Protein disulfide-isomerase 5-3 (PDIL5-3) in Arabidopsis thaliana [Q9LJU2]

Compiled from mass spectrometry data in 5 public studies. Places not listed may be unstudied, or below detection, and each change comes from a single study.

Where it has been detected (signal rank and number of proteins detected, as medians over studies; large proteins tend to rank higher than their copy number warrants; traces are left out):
mature pollen	no. 2200 of 3700 (1 study)
seed	no. 3800 of 7800 (1 study)

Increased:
Cvi-0 vs Col-0, imbibed seeds, monosomal fraction [seeds of Arabidopsis thaliana accession Cvi-0 vs seeds of Arabidopsis thaliana accession Col-0]: 4x (n=3)
carbon starvation vs control with carbon, in atg8 nine-gene mutant [Arabidopsis thaliana plants]: 3.1x (n=4)

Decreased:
imbibed (48 h) vs after-ripened seeds, monosomal fraction [seeds of Arabidopsis thaliana accession Col-0]: 11x (n=3)
imbibed (48 h) vs after-ripened seeds, monosomal fraction [seeds of Arabidopsis thaliana accession Cvi-0]: 5.1x (n=3)

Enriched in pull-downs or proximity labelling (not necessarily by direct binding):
CASP1-TurboID vs cytosolic TurboID [streptavidin pull-downs from roots of Arabidopsis thaliana seedlings fed biotin]: 7.4x (n=3)